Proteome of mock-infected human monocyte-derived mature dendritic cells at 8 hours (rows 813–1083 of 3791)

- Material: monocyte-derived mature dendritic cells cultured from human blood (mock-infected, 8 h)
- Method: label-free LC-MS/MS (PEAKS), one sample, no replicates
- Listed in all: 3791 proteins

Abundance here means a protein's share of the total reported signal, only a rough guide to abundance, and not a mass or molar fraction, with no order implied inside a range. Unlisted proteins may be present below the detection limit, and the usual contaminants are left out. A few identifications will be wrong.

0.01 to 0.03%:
gene name	protein name
AARS1	Alanine--tRNA ligase, cytoplasmic
ABCF3	ATP-binding cassette sub-family F member 3
ACAA1	3-ketoacyl-CoA thiolase, peroxisomal
ACAT1	Acetyl-CoA acetyltransferase, mitochondrial
ACOT7	Cytosolic acyl coenzyme A thioester hydrolase
ACOX1	Peroxisomal acyl-coenzyme A oxidase 1
ACSL4	Long-chain-fatty-acid--CoA ligase 4
ADGRE5	Adhesion G protein-coupled receptor E5
ADSS2	Adenylosuccinate synthetase isozyme 2
AGFG1	Arf-GAP domain and FG repeat-containing protein 1
AGK	Acylglycerol kinase mitochondrial
AGPS	Alkyldihydroxyacetonephosphate synthase, peroxisomal
AIMP2	Aminoacyl tRNA synthase complex-interacting multifunctional protein 2
AP1G1	AP-1 complex subunit gamma-1
AP2A2	AP-2 complex subunit alpha-2
AP2B1	AP-2 complex subunit beta
AP2S1	AP-2 complex subunit sigma
API5	Apoptosis inhibitor 5
ARF5	ADP-ribosylation factor 5
ASMTL	Probable bifunctional dTTP/UTP pyrophosphatase/methyltransferase protein
ATP1B1	Sodium/potassium-transporting ATPase subunit beta-1
ATP1B3	Sodium/potassium-transporting ATPase subunit beta-3
ATP2A2	Sarcoplasmic/endoplasmic reticulum calcium ATPase 2
ATP5F1D	ATP synthase F(1) complex subunit delta, mitochondrial
ATP6V0D1	V-type proton ATPase subunit d 1
ATP6V1C1	V-type proton ATPase subunit C 1
ATP6V1D	V-type proton ATPase subunit D
ATP6V1F	V-type proton ATPase subunit F
ATRX	Transcriptional regulator ATRX
BAX	Apoptosis regulator BAX
BPNT1	3'(2'),5'-bisphosphate nucleotidase 1
C17orf49	Chromosome 17 open reading frame 49
CASP7	Caspase-7
CBX3	Chromobox protein homolog 3
CCAR2	Cell cycle and apoptosis regulator protein 2
CD276	CD276 antigen
CDV3	Protein CDV3 homolog
CISD2	CDGSH iron-sulfur domain-containing protein 2
CKAP4	Cytoskeleton-associated protein 4
CLINT1	Clathrin interactor 1
COLGALT1	Procollagen galactosyltransferase 1
COPS2	COP9 signalosome complex subunit 2
COPS3	COP9 signalosome complex subunit 3
COX5A	Cytochrome c oxidase subunit 5A mitochondrial
CPNE1	Copine-1
CPNE3	Copine-3
CRYZ	Quinone oxidoreductase
CSE1L	Exportin-2
CSF2RA	Granulocyte-macrophage colony-stimulating factor receptor subunit alpha
CSNK2A1	Casein kinase II subunit alpha
CSNK2B	Casein kinase II subunit beta
CSRP1	Cysteine and glycine-rich protein 1
CTNNA1	Catenin (Cadherin-associated protein) alpha 1 102kDa isoform CRA_a
CTSC	Dipeptidyl peptidase 1
CYB5B	Cytochrome b5 type B
CYBB	NADPH oxidase 2
CYC1	Cytochrome c1, heme protein, mitochondrial
CYFIP1	Cytoplasmic FMR1-interacting protein 1
DAZAP1	DAZ-associated protein 1
DDAH2	Putative hydrolase DDAH2
DDX5	Probable ATP-dependent RNA helicase DDX5
DDX6	Probable ATP-dependent RNA helicase DDX6
DERA	Deoxyribose-phosphate aldolase
DHCR24	Delta(24)-sterol reductase
DHRS11	Dehydrogenase/reductase SDR family member 11
DLAT	Dihydrolipoyllysine-residue acetyltransferase component of pyruvate dehydrogenase complex, mitochondrial
DNAJA1	DnaJ homolog subfamily A member 1
DNAJC3	DnaJ homolog subfamily C member 3
DNAJC7	DnaJ homolog subfamily C member 7
DNM2	Dynamin-2
DNPEP	Aspartyl aminopeptidase
DNPH1	2'-deoxynucleoside 5'-phosphate N-hydrolase 1
DOCK10	Dedicator of cytokinesis protein 10
DOCK2	Dedicator of cytokinesis protein 2
DSTN	Destrin
DUSP3	Dual specificity protein phosphatase 3
DYNC1LI1	Cytoplasmic dynein 1 light intermediate chain 1
DYNLL1	Dynein light chain 1, cytoplasmic
EFTUD2	116 kDa U5 small nuclear ribonucleoprotein component
EIF2S3	Eukaryotic translation initiation factor 2 subunit 3
EIF3B	Eukaryotic translation initiation factor 3 subunit B
EIF3D	Eukaryotic translation initiation factor 3 subunit D
EIF3G	Eukaryotic translation initiation factor 3 subunit G
EIF3L	Eukaryotic translation initiation factor 3 subunit L
EIF3M	Eukaryotic translation initiation factor 3 subunit M
EIF4A2	Eukaryotic initiation factor 4A-II
EIF4A3	Eukaryotic initiation factor 4A-III
EIF4E	Eukaryotic translation initiation factor 4E
EPHX1	Epoxide hydrolase 1
EPS15	Epidermal growth factor receptor substrate 15
ERGIC1	Endoplasmic reticulum-Golgi intermediate compartment protein 1
EVI2B	Protein EVI2B
FAM120A	Constitutive coactivator of PPAR-gamma-like protein 1
FAU	Ubiquitin-like FUBI-ribosomal protein eS30 fusion protein
FDFT1	Squalene synthase
FKBP4	Peptidyl-prolyl cis-trans isomerase FKBP4
FLNB	Filamin-B
FMNL1	Formin-like protein 1
FUBP1	Far upstream element-binding protein 1
FUBP3	Far upstream element-binding protein 3
G3BP1	Ras GTPase-activating protein-binding protein 1
GALK1	Galactokinase
GBP1	Guanylate-binding protein 1
GCA	Grancalcin
GCN1	Stalled ribosome sensor GCN1
GLRX5	Glutaredoxin-related protein 5, mitochondrial
GORASP2	Golgi reassembly-stacking protein 2
GOT2	Aspartate aminotransferase, mitochondrial
GPD1L	Glycerol-3-phosphate dehydrogenase 1-like protein
GPX4	Glutathione peroxidase
GRHPR	Glyoxylate reductase/hydroxypyruvate reductase
GSPT2	Eukaryotic peptide chain release factor GTP-binding subunit ERF3B
GTPBP1	GTP-binding protein 1
GYG1	Glycogenin-1
HARS1	Histidine--tRNA ligase, cytoplasmic
HLA-DMB	HLA class II histocompatibility antigen, DM beta chain
HMGCL	Hydroxymethylglutaryl-CoA lyase, mitochondrial
HN1L	Hematological and neurological-expressed 1-like protein
HNRNPH3	Heterogeneous nuclear ribonucleoprotein H3
HNRNPUL1	Heterogeneous nuclear ribonucleoprotein U-like protein 1
HPCAL1	Hippocalcin-like protein 1
HPRT1	Hypoxanthine-guanine phosphoribosyltransferase
HSDL2	Hydroxysteroid dehydrogenase-like protein 2
HTATIP2	Oxidoreductase HTATIP2
HUWE1	E3 ubiquitin-protein ligase HUWE1
IDH3G	Isocitrate dehydrogenase [NAD] subunit gamma, mitochondrial
IL16	Pro-interleukin-16
IMPA1	Inositol monophosphatase 1
IMPDH1	Inosine-5'-monophosphate dehydrogenase
IST1	IST1 homolog
ITPK1	Inositol-tetrakisphosphate 1-kinase
KIAA1671	Uncharacterized protein KIAA1671
KTN1	Kinectin
LAMP2	Lysosome-associated membrane glycoprotein 2
LBR	Delta(14)-sterol reductase LBR
LIMS1	LIM and senescent cell antigen-like-containing domain protein 1
LOC102724023	Uncharacterized protein
LONP1	Lon protease homolog, mitochondrial
LRPPRC	Leucine-rich PPR motif-containing protein, mitochondrial
LSM2	U6 snRNA-associated Sm-like protein LSm2
MAP2K1	Dual specificity mitogen-activated protein kinase kinase 1
MARS1	Methionine--tRNA ligase, cytoplasmic
MESD	LRP chaperone MESD
MICAL1	[F-actin]-monooxygenase MICAL1
MOB3A	MOB kinase activator 3A
MTAP	S-methyl-5'-thioadenosine phosphorylase
NIPSNAP2	Protein NipSnap homolog 2
NIT2	Omega-amidase NIT2
NNT	NAD(P) transhydrogenase, mitochondrial
NT5C2	Cytosolic purine 5'-nucleotidase
NUB1	NEDD8 ultimate buster 1
NUCB1	Nucleobindin-1
NUDC	Nuclear migration protein nudC
NUDT21	Cleavage and polyadenylation specificity factor subunit 5
NUDT5	ADP-sugar pyrophosphatase
NUP107	Nuclear pore complex protein Nup107
OLA1	Obg-like ATPase 1
OXSR1	Serine/threonine-protein kinase OSR1
PAICS	Bifunctional phosphoribosylaminoimidazole carboxylase/phosphoribosylaminoimidazole succinocarboxamide synthetase
PARVG	Gamma-parvin
PC	Pyruvate carboxylase, mitochondrial
PCMT1	Protein-L-isoaspartate O-methyltransferase
PDCD10	Programmed cell death protein 10
PDHA1	Pyruvate dehydrogenase E1 component subunit alpha, somatic form, mitochondrial
PFDN2	Prefoldin subunit 2
PGRMC1	Membrane-associated progesterone receptor component 1
PICALM	Phosphatidylinositol-binding clathrin assembly protein
PLEKHO2	Pleckstrin homology domain-containing family O member 2
PLPBP	Pyridoxal phosphate homeostasis protein
PPA2	Inorganic pyrophosphatase 2, mitochondrial
PPIF	Peptidyl-prolyl cis-trans isomerase F, mitochondrial
PPP1R9B	Neurabin-2
PPP6R2	Serine/threonine-protein phosphatase 6 regulatory subunit 2
PRDX2	Peroxiredoxin-2
PRKACA	cAMP-dependent protein kinase catalytic subunit alpha
PRKCD	Protein kinase C delta type
PRKDC	DNA-dependent protein kinase catalytic subunit
PRPF19	Pre-mRNA-processing factor 19
PRPF8	Pre-mRNA-processing-splicing factor 8
PSAT1	Phosphoserine aminotransferase
PSMB10	Proteasome subunit beta type-10
PSMB6	Proteasome subunit beta type-6
PSMB7	Proteasome subunit beta type-7
PSMC1	26S proteasome regulatory subunit 4
PSMC4	26S proteasome regulatory subunit 6B
PSMC6	26S protease regulatory subunit 10B
PSMD12	26S proteasome non-ATPase regulatory subunit 12
PSMD13	26S proteasome non-ATPase regulatory subunit 13
PSMD14	26S proteasome non-ATPase regulatory subunit 14
PSMD3	26S proteasome non-ATPase regulatory subunit 3
PSMD6	26S proteasome non-ATPase regulatory subunit 6
PSMD8	26S proteasome non-ATPase regulatory subunit 8
PTBP3	Polypyrimidine tract-binding protein 3
PYGL	Glycogen phosphorylase, liver form
PYM1	Partner of Y14 and mago
RAB21	Ras-related protein Rab-21
RAB5B	Ras-related protein Rab-5B
RAB9A	Ras-related protein Rab-9A
RALB	Ras-related protein Ral-B
RBBP4	Histone-binding protein RBBP4
RBM8A	RNA-binding protein 8A
RCSD1	CapZ-interacting protein
RDH11	Retinol dehydrogenase 11
RECQL	ATP-dependent DNA helicase Q1
RPA2	Replication protein A 32 kDa subunit
RPL15	Ribosomal protein L15
RPL18A	60S ribosomal protein L18a
RPL23	Large ribosomal subunit protein uL14
RPL35A	Large ribosomal subunit protein eL33
RPL6	Large ribosomal subunit protein eL6
RPLP0	Large ribosomal subunit protein uL10
RPS27	Small ribosomal subunit protein eS27
RPS6KA3	Ribosomal protein S6 kinase alpha-3
SCAMP2	Secretory carrier-associated membrane protein 2
SCAMP3	Secretory carrier-associated membrane protein 3
SCFD1	Sec1 family domain-containing protein 1
SEC13	Protein SEC13 homolog
SEC23A	Protein transport protein Sec23A
SEC24D	Protein transport protein Sec24D
SFXN3	Sideroflexin-3
SGTA	Small glutamine-rich tetratricopeptide repeat-containing protein alpha
SH3KBP1	SH3 domain-containing kinase-binding protein 1
SHTN1	Shootin-1
SKP1	S-phase kinase-associated protein 1
SLC25A1	Tricarboxylate transport protein, mitochondrial
SLC25A11	Mitochondrial 2-oxoglutarate/malate carrier protein
SNRPA1	U2 small nuclear ribonucleoprotein A'
SNRPC	U1 small nuclear ribonucleoprotein C
SNTB1	Beta-1-syntrophin
SNX1	Sorting nexin-1
SNX3	Sorting nexin-3
SNX6	Sorting nexin
SPCS2	Signal peptidase complex subunit 2
SPINT1	Kunitz-type protease inhibitor 1
SRP14	Signal recognition particle 14 kDa protein
SRP9	Signal recognition particle 9 kDa protein
STK10	Serine/threonine-protein kinase 10
STT3A	Dolichyl-diphosphooligosaccharide--protein glycosyltransferase subunit STT3A
STT3B	Dolichyl-diphosphooligosaccharide--protein glycosyltransferase subunit STT3B
STX12	Syntaxin-12
SYNCRIP	Heterogeneous nuclear ribonucleoprotein Q
TAPBP	Tapasin
TARDBP	TAR DNA-binding protein 43
TARS1	Threonine--tRNA ligase 1, cytoplasmic
THEMIS2	Protein THEMIS2
THRAP3	Thyroid hormone receptor-associated protein 3
TIMM13	Mitochondrial import inner membrane translocase subunit Tim13
TM9SF3	Transmembrane 9 superfamily member 3
TMCO1	Calcium load-activated calcium channel
TMED7	Transmembrane emp24 domain-containing protein 7
TMEM109	Voltage-gated monoatomic cation channel TMEM109
TNFAIP2	Tumor necrosis factor alpha-induced protein 2
TNFAIP8	Tumor necrosis factor alpha-induced protein 8
TOM1	Target of Myb1 membrane trafficking protein
TPD52L2	Tumor protein D54
TPM3	Tropomyosin alpha-3 chain
TPP2	Tripeptidyl-peptidase 2
TRAP1	Heat shock protein 75 kDa, mitochondrial
TRMT6	tRNA (adenine(58)-N(1))-methyltransferase non-catalytic subunit TRM6
TRPV2	Transient receptor potential cation channel subfamily V member 2
TXN2	Thioredoxin, mitochondrial
TXNL1	Thioredoxin-like protein 1
UBA6	Ubiquitin-like modifier-activating enzyme 6
UBAP2L	Ubiquitin-associated protein 2-like
UPP1	Uridine phosphorylase 1
UQCRB	Cytochrome b-c1 complex subunit 7
USP5	Ubiquitin carboxyl-terminal hydrolase 5
VAV2	Guanine nucleotide exchange factor VAV2
VPS4B	Vacuolar protein sorting-associated protein 4B
WASF2	Actin-binding protein WASF2
ZMPSTE24	CAAX prenyl protease 1 homolog